Mus musculus S-phase kinase-associated protein 2 (Skp2)

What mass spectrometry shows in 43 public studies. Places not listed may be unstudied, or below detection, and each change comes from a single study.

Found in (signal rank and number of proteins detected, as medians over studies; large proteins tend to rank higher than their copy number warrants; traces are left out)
tendon | rank 380 of 2300 (1 study)
round spermatids | rank 2400 of 7000 (1 study)
somites | rank 3100 of 7500 (1 study)
spermatogonia | rank 3100 of 7300 (1 study)
spinal cord stem cell cultures | rank 3300 of 7700 (1 study)
posterior presomitic mesoderm | rank 3200 of 7400 (1 study)
retinal progenitor cells | rank 2700 of 4700 (1 study)
ML-1 cells | rank 3200 of 7000 (1 study)
anterior presomitic mesoderm | rank 3400 of 7500 (1 study)
blood progenitor cells | rank 3600 of 8300 (1 study)
embryo | rank 3000 of 5700 (1 study)
embryonic stem cells | rank 3300 of 6400 (11 studies, middle half 2500 to 3800)
Neuro-2a cells | rank 3700 of 7200 (2 studies, 2800 to 4600)
head | rank 3300 of 5800 (1 study)
Hepa 1-6 cells | rank 3900 of 7800 (1 study)
embryo head | rank 4100 of 7400 (1 study)
neocortex | rank 3500 of 5100 (1 study)
hematopoietic progenitor cells | rank 4000 of 6600 (1 study)
embryonic fibroblasts | rank 4200 of 6900 (3 studies, 4000 to 4700)
femur | rank 4000 of 6200 (1 study)
IMG microglial cells | rank 4600 of 8300 (1 study)
forearm bone | rank 4000 of 6400 (1 study)
NIH-3T3 cells | rank 4000 of 6200 (2 studies, 3500 to 4600)
gastruloids | rank 3900 of 5500 (1 study)
MH22a cells | rank 4200 of 6300 (1 study)
B16-F10 cells | rank 4600 of 7400 (1 study)
pelvis | rank 4200 of 6100 (1 study)
spermatocytes | rank 4700 of 7000 (1 study)

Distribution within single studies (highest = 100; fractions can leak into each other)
fractions of neural stem cells: cytosol 100, whole 69, nucleus 41

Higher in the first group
mouse oocytes and preimplantation embryos; 8-cell embryo vs 4-cell embryo: quantified only in 8-cell (n=3)
CD8+ T cells from wild-type mice; CD3/CD28 stimulation for 48 h vs not stimulated, Foxk1 knockout: quantified only in KO 48 h (n=4)
mouse embryonic stem cells (E14TG2a) differentiated towards epiblast-like cells; 6 h of epiblast-like cell induction vs untreated: 2.9× (n=4)
mouse embryonic stem cells (E14TG2a) differentiated towards epiblast-like cells; 24 h of epiblast-like cell induction vs untreated: 5.2× (n=4)
mouse embryonic stem cells (E14TG2a) differentiated towards epiblast-like cells; 48 h of epiblast-like cell induction vs untreated: 2.8× (n=4)
mouse embryonic stem cells (E14TG2a) differentiated towards epiblast-like cells; 72 h of epiblast-like cell induction vs untreated: 1.7× (n=4)
mouse E14Tg2a embryonic stem cells; serum/LIF steady state vs 2iL ground state: quantified only in SL steady state (n=3)
mouse E14Tg2a embryonic stem cells; epiblast-like stem cells (72 h) vs 2iL ground state: quantified only in EpiLSC (n=3)
mouse E14Tg2a embryonic stem cells; 2iL to serum/LIF for 1 day vs 2iL: quantified only in SL day 1 (n=3)
mouse E14Tg2a embryonic stem cells; 2iL to serum/LIF for 3 days vs 2iL: quantified only in SL day 3 (n=3)
mouse embryonic stem cell-derived gastruloids; 48 h vs 0 h: 1.6× (n=3)
mouse embryonic stem cell-derived gastruloids; 72 h vs 0 h: 1.7× (n=3)
immortalized adult-derived mouse microglial (IMG) cells; Kdm5b knockout pool vs wild type: 1.5× (n=3)
Lin-negative leukemia stem cells sorted from spleens of leukemic mice; Slc6a6 (TauT) knockout vs wild type: 1.7× (n=5)
mouse embryonic fibroblast (MEF) cells; osmotic stress (sucrose 450 mosm/L, 24 h) vs control medium, both mock transfected: 1.8× (n=5)
mouse embryonic fibroblast (MEF) cells; osmotic stress (sucrose 450 mosm/L, 24 h) vs control medium, both Bpgm knockdown: 1.8× (n=5)
sorted male germ cells from mouse testis; zygotene vs leptotene spermatocytes: 1.8× (n=3)
sorted male germ cells from mouse testis; early pachytene vs zygotene spermatocytes: 1.5× (n=3)
sorted male germ cells from mouse testis; early diplotene vs late pachytene spermatocytes: 2× (n=3)

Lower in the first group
mouse embryonic fibroblasts with wild-type eIF2α (S/S); 200 nM halofuginone (5 h) vs untreated, in eIF2α S/S cells: 1.4× (n=2)
immortalized mouse embryonic fibroblasts; Lonp1 siRNA knockdown vs non-targeting siRNA, both in Clpp knockout cells: quantified only in CLPP KO (n=3)
46C mouse embryonic stem cells; 2i + LIF medium vs serum + LIF medium: 1.6× (n=2)
mouse E14 embryonic stem cells; mTOR inhibitor (48 h) vs untreated: 1.7× (n=3)
mouse EPP2 pancreatic cancer cells with doxycycline-induced Cas9; Ctu1 knockout vs control, both with 50 nM rapamycin: 1.7× (n=5)
mouse EPP2 pancreatic cancer cells with doxycycline-induced Cas9; Elp3 knockout vs control, both with 50 nM rapamycin: 1.7× (n=5)
mouse EPP2 pancreatic cancer cells with doxycycline-induced Cas9; 50 nM rapamycin (40 h) vs DMSO in Ctu1 knockout cells: 1.8× (n=5)
mouse EPP2 pancreatic cancer cells with doxycycline-induced Cas9; 50 nM rapamycin (40 h) vs DMSO in Elp3 knockout cells: 1.7× (n=5)
mouse Hepa1-6 hepatoma cells; 6-AN/Cys@ZIF-8 (24 h) vs untreated: 1.9× (n=4)
immortalized adult-derived mouse microglial (IMG) cells; LPS (24 h) vs untreated, in Kdm5b knockout cells: 1.6× (n=3)
MutuDC dendritic cell line from mouse; CpG vs mock: 2.3× (n=3)

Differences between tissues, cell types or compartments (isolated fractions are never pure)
mouse neural stem cells; nucleus vs whole cell input: 1.7× lower (n=4)
mouse neural stem cells; nucleus vs cytosol: 2.4× lower (n=4)

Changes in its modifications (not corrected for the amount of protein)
S64 phosphorylation (Q9Z0Z3): mouse NIH3T3 cell clones stably expressing human Erk1; day 3 vs day 1 after plating, Erk1 R84H: 2× lower (n=3)